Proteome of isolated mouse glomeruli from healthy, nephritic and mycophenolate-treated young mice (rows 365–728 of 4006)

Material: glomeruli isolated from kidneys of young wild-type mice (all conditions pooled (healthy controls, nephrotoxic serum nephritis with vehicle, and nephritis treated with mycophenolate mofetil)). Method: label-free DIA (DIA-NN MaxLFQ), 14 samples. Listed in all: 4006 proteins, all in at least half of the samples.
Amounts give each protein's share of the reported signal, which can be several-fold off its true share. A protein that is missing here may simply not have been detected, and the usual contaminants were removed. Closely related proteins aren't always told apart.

rank	gene name	abundance (%)	detected in
365	Arf5	0.053	14/14
366	Eef2	0.053	14/14
367	Rps27	0.053	14/14
368	Rras	0.053	14/14
369	Plpp1	0.053	13/14
370	Vcp	0.053	14/14
371	Nono	0.053	12/14
372	Hp1bp3	0.053	14/14
373	Slc4a4	0.053	14/14
374	Myo6	0.052	14/14
375	Ndufa2	0.052	12/14
376	Rpn2	0.052	14/14
377	Ssb	0.052	14/14
378	Hba	0.052	14/14
379	Lamp1	0.052	14/14
380	Aifm1	0.051	14/14
381	Mrpl12	0.051	13/14
382	Ap1b1	0.051	14/14
383	Gatd3	0.051	14/14
384	Dync1h1	0.051	14/14
385	Rps6	0.05	14/14
386	Nherf1	0.05	14/14
387	M6pr	0.05	13/14
388	Rab2a	0.05	14/14
389	Got2	0.05	14/14
390	Purb	0.05	14/14
391	Lrrc59	0.049	14/14
392	Top1	0.049	14/14
393	Cbx3	0.049	13/14
394	Hsd17b4	0.049	14/14
395	Hist2h2aa1	0.049	14/14
396	C4b	0.049	12/14
397	Slc25a20	0.049	14/14
398	Chmp4b	0.049	14/14
399	Letm1	0.049	14/14
400	Slc12a3	0.048	14/14
401	Idh1	0.048	14/14
402	Pfn1	0.048	13/14
403	Fkbp2	0.048	13/14
404	Myof	0.048	14/14
405	Epcam	0.048	14/14
406	Ivd	0.048	14/14
407	Wdr1	0.048	14/14
408	Glyat	0.048	14/14
409	Ndufa7	0.047	14/14
410	Cr1l	0.047	14/14
411	Hnrnpl	0.047	14/14
412	Cttn	0.047	14/14
413	Rpl27	0.046	12/14
414	Cisd1	0.046	14/14
415	Lbr	0.046	14/14
416	Pttg1ip	0.046	13/14
417	Cs	0.046	14/14
418	Rpl31	0.046	14/14
419	Gls	0.046	14/14
420	Hibadh	0.046	14/14
421	Tubb4b	0.046	14/14
422	Acadsb	0.046	14/14
423	Actr3	0.046	14/14
424	Ywhah	0.045	14/14
425	Rpl28	0.045	14/14
426	Cyb5b	0.045	14/14
427	Hdgf	0.045	14/14
428	Hnrnpf	0.045	14/14
429	Lrpap1	0.045	13/14
430	C4bpa	0.045	12/14
431	Dbt	0.045	14/14
432	Pecam1	0.045	14/14
433	S100a10	0.045	14/14
434	Aldoa	0.044	14/14
435	H2az1/H2az2	0.044	14/14
436	Myo1e	0.044	14/14
437	Tmod3	0.044	14/14
438	Nphs1	0.044	14/14
439	Slc25a15	0.044	14/14
440	Pdia6	0.044	14/14
441	Taldo1	0.044	14/14
442	Ppp2r1a	0.044	14/14
443	Srsf7	0.044	14/14
444	Fbl	0.044	14/14
445	Fabp4	0.044	12/14
446	Glg1	0.044	14/14
447	Apmap	0.043	14/14
448	Susd2	0.043	14/14
449	Fxyd2	0.043	14/14
450	Slc44a2	0.043	14/14
451	Aldh9a1	0.043	14/14
452	Gimap4	0.043	14/14
453	Pabpc1	0.043	14/14
454	Iars2	0.042	11/14
455	Dnaja1	0.042	14/14
456	Cryzl2	0.042	14/14
457	Khdrbs1	0.042	14/14
458	Cryz	0.042	14/14
459	Prodh	0.042	14/14
460	Acox1	0.042	14/14
461	Rpl10	0.041	14/14
462	Fmo1	0.041	14/14
463	Prdx2	0.041	14/14
464	Rps5	0.041	14/14
465	Crip2	0.041	14/14
466	Trap1	0.041	14/14
467	Rtn4	0.041	14/14
468	Acss1	0.041	14/14
469	Gpi	0.04	14/14
470	Gng5	0.04	13/14
471	Rab18	0.04	14/14
472	Atp6v0a4	0.04	14/14
473	Lrpprc	0.04	14/14
474	Dhrs1	0.04	14/14
475	Aqp1	0.04	13/14
476	S100a13	0.04	12/14
477	Septin7	0.04	14/14
478	Snd1	0.04	14/14
479	Anpep	0.039	14/14
480	Psme1	0.039	14/14
481	Gm2a	0.039	14/14
482	Gpx3	0.039	14/14
483	Akr1b1	0.039	14/14
484	Calu	0.039	14/14
485	Eef1g	0.039	14/14
486	Ndufa6	0.038	14/14
487	Abcg2	0.038	14/14
488	Erlin2	0.038	14/14
489	Sacm1l	0.038	14/14
490	Hsp90aa1	0.038	14/14
491	Dhx15	0.038	14/14
492	Tubb5	0.038	14/14
493	Aadac	0.038	14/14
494	Nucb1	0.038	14/14
495	Ndufs6	0.038	13/14
496	Gnas	0.038	14/14
497	Dysf	0.038	14/14
498	Myo18a	0.038	14/14
499	Gstm1	0.038	14/14
500	Rpl3	0.038	14/14
501	Sfxn1	0.037	14/14
502	Marcks	0.037	14/14
503	Shmt2	0.037	14/14
504	Gdi2	0.037	14/14
505	Rpl27a	0.037	14/14
506	Actr1a	0.037	14/14
507	Selenbp1	0.037	14/14
508	Rpl14	0.037	13/14
509	Thsd7a	0.037	14/14
510	Elavl1	0.037	14/14
511	Atp2b1	0.037	14/14
512	Rida	0.037	14/14
513	Agrn	0.037	14/14
514	Bcat2	0.036	14/14
515	Rab10	0.036	14/14
516	Ggt5	0.036	14/14
517	Vapb	0.036	14/14
518	Apoa1	0.036	14/14
519	Rap2a	0.036	14/14
520	Copa	0.036	14/14
521	Col1a1	0.036	14/14
522	Bdh1	0.036	14/14
523	Itgav	0.036	14/14
524	Cyfip1	0.036	14/14
525	Fhl2	0.036	14/14
526	Kirrel1	0.036	14/14
527	Tgm2	0.036	14/14
528	Snx3	0.036	13/14
529	Cltb	0.035	14/14
530	Hint2	0.035	14/14
531	Srsf1	0.035	14/14
532	Apool	0.035	14/14
533	Prxl2a	0.035	14/14
534	Tmx1	0.035	14/14
535	Cct4	0.035	14/14
536	Rpl36a	0.035	14/14
537	Prpf8	0.034	14/14
538	Cct8	0.034	14/14
539	Cox5b	0.034	13/14
540	Erp44	0.034	14/14
541	Uqcrh	0.034	14/14
542	Rsu1	0.034	13/14
543	Ube2n	0.034	14/14
544	Eif4a1	0.034	14/14
545	Sh3bgrl3	0.034	13/14
546	Psma7	0.034	14/14
547	Myh11	0.034	14/14
548	Atp5f1e	0.034	14/14
549	Rrbp1	0.034	14/14
550	Gna13	0.034	12/14
551	Epb41l2	0.034	14/14
552	Ndufs2	0.034	14/14
553	Anp32a	0.033	14/14
554	Coq9	0.033	14/14
555	Tardbp	0.033	14/14
556	Pcbp1	0.033	14/14
557	Entpd1	0.033	14/14
558	Dnaja2	0.033	14/14
559	Cyc1	0.033	14/14
560	Ywhaq	0.033	14/14
561	Slc25a12	0.033	14/14
562	Rpl13	0.033	14/14
563	Afg3l2	0.033	14/14
564	Ptbp1	0.032	14/14
565	Rps2	0.032	14/14
566	Mtdh	0.032	14/14
567	Atp7a	0.032	14/14
568	Atp6v0d1	0.032	14/14
569	Plpp3	0.031	14/14
570	Ndufb9	0.031	14/14
571	Prkcsh	0.031	14/14
572	Lactb2	0.031	14/14
573	Gng12	0.031	14/14
574	Snrpa	0.031	14/14
575	Ak4	0.031	14/14
576	Fundc2	0.031	14/14
577	Pebp1	0.031	14/14
578	Eif4a3	0.031	14/14
579	Abcb7	0.031	14/14
580	Rpl24	0.031	14/14
581	Hnrnpm	0.031	14/14
582	Pecr	0.031	14/14
583	Serbp1	0.031	14/14
584	Rps17	0.031	14/14
585	Calb1	0.031	14/14
586	Zmpste24	0.031	14/14
587	Ppa2	0.031	14/14
588	Ugt1a2	0.031	14/14
589	Cpm	0.031	14/14
590	Sarnp	0.031	14/14
591	Adam10	0.031	12/14
592	Gstk1	0.03	14/14
593	Lasp1	0.03	14/14
594	Coro1c	0.03	14/14
595	Srsf2	0.03	11/14
596	Banf1	0.03	12/14
597	Myo1b	0.03	14/14
598	Hsdl2	0.03	14/14
599	Dstn	0.03	14/14
600	Cnn3	0.03	14/14
601	Myh4	0.03	14/14
602	Tjp1	0.03	14/14
603	Frmd8	0.03	7/14
604	Aldh3a2	0.03	14/14
605	Iqgap1	0.03	14/14
606	Scarb2	0.029	13/14
607	Ddx3x	0.029	14/14
608	Sap18	0.029	13/14
609	Capns1	0.029	14/14
610	Ndufb8	0.029	14/14
611	Mthfd1	0.029	14/14
612	Pgrmc1	0.029	14/14
613	Clic5	0.029	14/14
614	Fermt2	0.029	13/14
615	Lman1	0.029	14/14
616	Dek	0.029	14/14
617	Atp6v1h	0.029	14/14
618	Ahcy	0.029	14/14
619	Septin11	0.029	14/14
620	Slc7a8	0.029	14/14
621	Arpc5	0.029	14/14
622	Mecp2	0.029	14/14
623	Slc12a2	0.028	13/14
624	Jup	0.028	14/14
625	Eftud2	0.028	14/14
626	Fbp1	0.028	14/14
627	Rab5b	0.028	14/14
628	Cd82	0.028	14/14
629	Rpl29	0.028	14/14
630	Sod1	0.028	14/14
631	Aass	0.028	14/14
632	Nsf	0.028	14/14
633	Snrpd2	0.028	14/14
634	Actr2	0.028	14/14
635	Capzb	0.028	14/14
636	Cotl1	0.028	13/14
637	Atl3	0.028	14/14
638	Nomo1	0.028	14/14
639	Clic4	0.028	14/14
640	Rps18	0.027	14/14
641	Slc22a6	0.027	10/14
642	Atad3a	0.027	14/14
643	Vps29	0.027	13/14
644	Cap1	0.027	14/14
645	Rpl21	0.027	12/14
646	Fgg	0.027	14/14
647	Rbm8a	0.027	14/14
648	Parva	0.027	14/14
649	Bpnt1	0.027	14/14
650	Phf5a	0.027	13/14
651	Rab8b	0.027	14/14
652	Akr1a1	0.027	13/14
653	Hnrnpa1	0.027	14/14
654	Mme	0.027	14/14
655	Tmsb4x/Tmsb10	0.027	13/14
656	Park7	0.027	14/14
657	Slc16a7	0.027	14/14
658	Eci2	0.027	14/14
659	Eef1d	0.027	14/14
660	Mtch2	0.027	14/14
661	Pls3	0.026	14/14
662	Acot9	0.026	14/14
663	Syncrip	0.026	14/14
664	Map4	0.026	14/14
665	Ndufb7	0.026	13/14
666	Gstz1	0.026	14/14
667	Acsf2	0.026	14/14
668	Rab8a	0.026	14/14
669	Eif2s2	0.026	14/14
670	Nipsnap2	0.026	14/14
671	Cpne3	0.026	14/14
672	Rpl19	0.026	10/14
673	Ctnna1	0.026	14/14
674	Gpd1	0.025	14/14
675	Hsd17b12	0.025	14/14
676	Sorbs2	0.025	14/14
677	Sod2	0.025	14/14
678	Ilk	0.025	14/14
679	Septin2	0.025	14/14
680	Lin7c	0.025	14/14
681	Cbr1	0.025	12/14
682	Tf	0.025	14/14
683	Mrc1	0.025	14/14
684	Pam16	0.025	14/14
685	Arpc1b	0.025	13/14
686	Plec	0.025	14/14
687	Gsta4	0.025	14/14
688	Cct7	0.025	14/14
689	Slc22a1	0.025	14/14
690	Ca4	0.025	14/14
691	Col12a1	0.025	14/14
692	Atp11c	0.025	13/14
693	Iqgap2	0.024	14/14
694	Ergic1	0.024	14/14
695	Rpl8	0.024	13/14
696	Slc34a1	0.024	14/14
697	Snrnp200	0.024	14/14
698	Ap2b1	0.024	13/14
699	Rpl13a	0.024	14/14
700	Tmem205	0.024	14/14
701	Bdh2	0.024	14/14
702	Fam162a	0.024	11/14
703	Cct2	0.024	12/14
704	Eif5b	0.024	14/14
705	Hnrnpul1	0.024	14/14
706	Dnm2	0.024	14/14
707	Lypla1	0.024	13/14
708	Uba1	0.024	14/14
709	Hspa12b	0.024	13/14
710	Nampt	0.024	14/14
711	Septin9	0.024	14/14
712	Prkar2a	0.024	13/14
713	Hsd17b8	0.024	14/14
714	Ckap4	0.024	14/14
715	Hdlbp	0.024	14/14
716	Cct6a	0.024	14/14
717	Vapa	0.024	14/14
718	Dmxl1	0.024	11/14
719	Aldh1l1	0.023	14/14
720	Capn2	0.023	13/14
721	Nfic	0.023	14/14
722	Uggt1	0.023	14/14
723	Tns2	0.023	14/14
724	Ddx17	0.023	14/14
725	Abcd3	0.023	14/14
726	Mylk	0.023	14/14
727	Atp1a4	0.023	13/14
728	Sf3b1	0.023	14/14